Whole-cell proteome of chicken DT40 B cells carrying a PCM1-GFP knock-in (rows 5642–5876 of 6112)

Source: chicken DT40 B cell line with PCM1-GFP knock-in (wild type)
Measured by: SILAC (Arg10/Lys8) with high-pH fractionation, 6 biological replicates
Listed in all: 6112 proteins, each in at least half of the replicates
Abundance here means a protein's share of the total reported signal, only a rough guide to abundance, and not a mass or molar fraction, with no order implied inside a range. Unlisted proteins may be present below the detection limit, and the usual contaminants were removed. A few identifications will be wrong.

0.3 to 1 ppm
Uncharacterized protein (A0A1D5NUZ4)
Uncharacterized protein (A0A1D5P052)
Uncharacterized protein (A0A1D5P1L5)
Uncharacterized protein (A0A1D5P2K9)
Uncharacterized protein (A0A1D5P3P4)
Uncharacterized protein (A0A1D5PA71)
Uncharacterized protein (A0A1D5PB41)
Uncharacterized protein (A0A1D5PBD1)
Uncharacterized protein (A0A1D5PCJ7)
Uncharacterized protein (A0A1D5PGU0)
Uncharacterized protein (A0A1D5PJB5)
Isoform of A0A1D5PST6, Uncharacterized protein (A0A1D5PJS0)
Uncharacterized protein (A0A1D5PL18)
Uncharacterized protein (A0A1D5PL28)
Isoform of A0A1D5PIY5, Anion exchange protein (A0A1D5PN71)
Uncharacterized protein (A0A1D5PUL7)
Uncharacterized protein (A0A1L1RPP9)
Uncharacterized protein (A0A1L1RU80)
Uncharacterized protein (A0A1L1RX70)
Isoform of A0A1D5PIY0, Tyrosine-protein kinase (ABL2)
Isoform of E1BXQ1, Uncharacterized protein (ANKRD12)
Serine/threonine-protein phosphatase 6 regulatory ankyrin repeat subunit C (ANKRD52)
Isoform of A0A1D5P233, Uncharacterized protein (ANKS3)
Isoform of A0A1D5PGQ1, Uncharacterized protein (AP3S2)
Uncharacterized protein (APPL2)
Uncharacterized protein (ARHGAP21)
Isoform of A0A1D5P2U6, Uncharacterized protein (ARHGAP39)
Uncharacterized protein (ARID3B)
Uncharacterized protein (ASB6)
Uncharacterized protein (ASXL1)
Isoform of F1NAM6, Uncharacterized protein (ATL1)
Uncharacterized protein (ATP23)
Uncharacterized protein (ATXN1L)
B-cell lymphoma 6 protein homolog (BCL6)
Uncharacterized protein (BRCA2)
Uncharacterized protein (C1S)
Uncharacterized protein (CASKIN2)
Uncharacterized protein (CCDC91)
Uncharacterized protein (CCNDBP1)
Isoform of F1P5K4, Uncharacterized protein (CEP170B)
Uncharacterized protein (CEP78)
Putative glutathione-specific gamma-glutamylcyclotransferase 2 (chac2)
Isoform of A0A1L1RT85, Uncharacterized protein (CHTF8)
Creatine kinase B-type (CKB)
Uncharacterized protein (CNOT8)
Uncharacterized protein (COMMD8)
Uncharacterized protein (CREM)
Isoform of A0A1D5PW42, Uncharacterized protein (CTIF)
Uncharacterized protein (CTNNBIP1)
Uncharacterized protein (DCBLD1)
Isoform of A0A1D5NWC8, Uncharacterized protein (DCTD)
Isoform of F1N8W9, Uncharacterized protein (DCTN5)
Protein DENND6A (DENND6A)
Uncharacterized protein (DEPDC1)
Isoform of A0A1D5PNL0, Histone-lysine N-methyltransferase, H3 lysine-79 specific (DOT1L)
Uncharacterized protein (DPP8)
Uncharacterized protein (DPYSL3)
Denticleless protein homolog (DTL)
Uncharacterized protein (E1BUH3)
Uncharacterized protein (E1BV51)
Uncharacterized protein (E1BVI8)
Uncharacterized protein (E1BVL6)
Isoform of A0A1D5P2R4, Uncharacterized protein (E1BZB5)
Uncharacterized protein (E1C4E1)
Uncharacterized protein (E1C5K4)
Uncharacterized protein (E1C8P4)
Transcription factor E2F1 (E2F1)
Uncharacterized protein (EIF4EBP2)
Ectonucleoside triphosphate diphosphohydrolase 5 (ENTPD5)
Enhancer of polycomb homolog (EPC2)
Epoxide hydrolase (EPHX1)
Isoform of A0A1D5PWK6, Uncharacterized protein (EPHX2)
Isoform of E1BZY4, Uncharacterized protein (ERBB2IP)
Uncharacterized protein (EXTL3)
Uncharacterized protein (F13A1)
Uncharacterized protein (F1NC22)
Kinase (F1NGQ1)
Uncharacterized protein (F1NKF7)
Uncharacterized protein (F1NKZ7)
Uncharacterized protein (F1NS70)
Uncharacterized protein (F1NSS5)
Uncharacterized protein (F1NUY4)
Uncharacterized protein (F1P3R3)
Golgi apparatus membrane protein TVP23 homolog (FAM18B1)
Piezo-type mechanosensitive ion channel component (FAM38A)
F-box DNA helicase 1 (FBH1)
Isoform of F1NNN0, Uncharacterized protein (FBXL8)
Isoform of A0A1D5P6E5, Uncharacterized protein (FBXO9)
Uncharacterized protein (FLCN)
Uncharacterized protein (FRMD1)
Sulfhydryl oxidase (GFER)
Uncharacterized protein (Gga.21042)
Isoform of E1C239, Uncharacterized protein (Gga.35256)
Uncharacterized protein (GLTSCR1L)
Uncharacterized protein (GLYCTK)
Uncharacterized protein (GOLM1)
Uncharacterized protein (GPCPD1)
Heme-binding protein 1 (HEBP1)
Isoform of F1NBC5, Uncharacterized protein (HERC3)
High mobility group protein I-C (HMGI-C)
Inhibitor of apoptosis protein 3 (IAP3)
Helix-loop-helix protein (Id3)
Uncharacterized protein (IFNAR1)
Uncharacterized protein (IFT122)
Isoform of A0A1D5NWJ0, Uncharacterized protein (INPP5K)
IQ motif and Sec7 domain ArfGEF 1 (IQSEC1)
Interferon regulatory factor 2 (IRF2)
Isoform of F1NWE2, Uncharacterized protein (ITFG1)
Integrin alpha-6 (ITGA6)
Inositol-tetrakisphosphate 1-kinase (ITPK1)
Histone acetyltransferase (KAT5)
Isoform of E1C081, Uncharacterized protein (KBTBD4)
Uncharacterized protein (KDM4B)
Uncharacterized protein (KIAA0226L)
Uncharacterized protein (KIAA0355)
Uncharacterized protein (KIF14)
Kelch-like protein 14 (KLHL14)
Kelch-like protein 7 (KLHL7)
Histone-lysine N-methyltransferase (KMT5A)
Importin subunit alpha (KPNA5)
Lysosome-associated membrane glycoprotein 1 (LAMP1)
Phosphatidylcholine-sterol acyltransferase (LCAT)
G-protein coupled receptor-associated protein LMBRD2 (LMBRD2)
Uncharacterized protein (LOC100857563)
Uncharacterized protein (LOC100858909)
Uncharacterized protein (LOC100859442)
U1-type domain-containing protein (LOC420992)
Uncharacterized protein (LOC424919)
Uncharacterized protein (LSM10)
Transcription factor MafF (MAFF)
Transcription factor MafG (MAFG)
Mitogen-activated protein kinase (MAPK8)
Target of rapamycin complex 2 subunit MAPKAP1 (MAPKAP1)
Tyrosine-protein kinase (MATK)
Acyl-coenzyme A thioesterase MBLAC2 (MBLAC2)
Isoform of P15720, Myelin basic protein (MBP)
Uncharacterized protein (METTL23)
Alpha-1,3-mannosyl-glycoprotein 4-beta-N-acetylglucosaminyltransferase A (MGAT4A)
Isoform of A0A1D5P8Z8, Uncharacterized protein (MLLT4)
Cobalamin trafficking protein CblD (MMADHC)
Protein MMS22-like (MMS22L)
Uncharacterized protein (MOCS1)
Uncharacterized protein (MPEG1)
Uncharacterized protein (MPPED2)
E3 ubiquitin-protein ligase MSL2 (MSL2)
NADH-ubiquinone oxidoreductase chain 1 (MT-ND1)
Uncharacterized protein (MTFMT)
Isoform of E1C7T7, Uncharacterized protein (MTG1)
Isoform of F1NVX4, Uncharacterized protein (MTG2)
Methylenetetrahydrofolate reductase (MTHFR)
Transcriptional activator Myb (MYB)
CTD small phosphatase-like protein (NFI1)
Nucleolar protein 4 like (NOL4L)
Uncharacterized protein (NT5DC2)
P2R1A-PPP2R2A-interacting phosphatase regulator 1 (PABIR1)
Uncharacterized protein (PAFAH2)
Uncharacterized protein (PDLIM5)
Uncharacterized protein (PIGQ)
Uncharacterized protein (PIK3C2A)
Uncharacterized protein (PKNOX1)
Uncharacterized protein (PLK4)
Uncharacterized protein (POMGNT1)
Peroxisome proliferator-activated receptor (PPAR)
Uncharacterized protein (PPCDC)
Uncharacterized protein (PPM1D)
Isoform of A0A1L1RX37, Uncharacterized protein (PSMC3IP)
Uncharacterized protein (PTCD2)
Uncharacterized protein (PTK2B)
Inactive tyrosine-protein kinase 7 (PTK7)
Uncharacterized protein (PTP4A3)
Uncharacterized protein (PWWP2B)
Uncharacterized protein (R4GGT7)
Uncharacterized protein (R4GLT4)
Uncharacterized protein (RAB12)
Retinoic acid receptor alpha (RARA/RARB)
Isoform of Q5F442, Uncharacterized protein (RASA3)
Isoform of A0A1D5PSH1, Uncharacterized protein (RBL2)
Isoform of F1NI15, Uncharacterized protein (REPS2)
Isoform of A0A1D5P7M2, Uncharacterized protein (RETSAT)
Uncharacterized protein (RFK)
Isoform of E1BSB3, Uncharacterized protein (RFX2)
Uncharacterized protein (RFX7)
RecQ-mediated genome instability protein 1 (RMI1)
Uncharacterized protein (RNF169)
S-adenosylmethionine sensor upstream of mTORC1 (SAMTOR)
Isoform of F1P1I4, Uncharacterized protein (SERINC3)
Uncharacterized protein (SERPIND1)
Uncharacterized protein (SETDB2)
Uncharacterized protein (SETX)
SIN3-HDAC complex-associated factor (SINHCAF)
Monocarboxylate transporter 4 (SLC16A3)
Mitochondrial outer membrane protein SLC25A46 (SLC25A46)
Uncharacterized protein (SLC27A1)
Uncharacterized protein (SLC39A10)
Uncharacterized protein (SNAPC3)
Uncharacterized protein (SNX8)
Uncharacterized protein (SOS1)
Isoform of F1P1T9, Uncharacterized protein (SPG11)
Serum response factor (SRF)
Uncharacterized protein (SRGN)
Uncharacterized protein (SSH1)
Isoform of A0A1D5PID8, Uncharacterized protein (STARD3)
Isoform of A0A1D5PXM0, Uncharacterized protein (STK25)
Isoform of F1NUU5, Uncharacterized protein (STOX2)
Suppressor of fused homolog (SUFU)
Uncharacterized protein (SUPT3H)
Synaptotagmin-1 (SYT1)
TATA box-binding protein-like 1 (TBPL1)
Uncharacterized protein (TFDP1)
Isoform of A0A1D5P0C4, Uncharacterized protein (TIAM1)
Uncharacterized protein (TMCC1)
Proton-activated chloride channel (TMEM206)
Transmembrane protein 237 (TMEM237)
Isoform of F1NEY5, Uncharacterized protein (TNFRSF21)
Uncharacterized protein (TOR1AIP2)
Isoform of F1NUE4, Uncharacterized protein (TP53I3)
Uncharacterized protein (TRPC4AP)
Uncharacterized protein (TSC22D2)
Isoform of A0A1D5P6C2, Uncharacterized protein (TTC21B)
Uncharacterized protein (USF3)
Isoform of E1BRC0, Uncharacterized protein (VPS54)
Uncharacterized protein (WASF1)
Isoform of E1BTH9, Uncharacterized protein (WASL)
WD repeat, SAM and U-box domain-containing protein 1 (WDSUB1)
Histone-lysine N-methyltransferase (WHSC1L1)
Uncharacterized protein (WRAP73)
Uncharacterized protein (WWC1)
Isoform of Q5ZM26, Uncharacterized protein (XRCC3)
Uncharacterized protein (YAE1D1)
Uncharacterized protein (ZCRB1)
Isoform of F1NI66, Uncharacterized protein (ZER1)
Uncharacterized protein (ZFP64)
Uncharacterized protein (ZFYVE1)
Uncharacterized protein (ZMYM3)
Isoform of R4GKH7, Uncharacterized protein (ZNF362)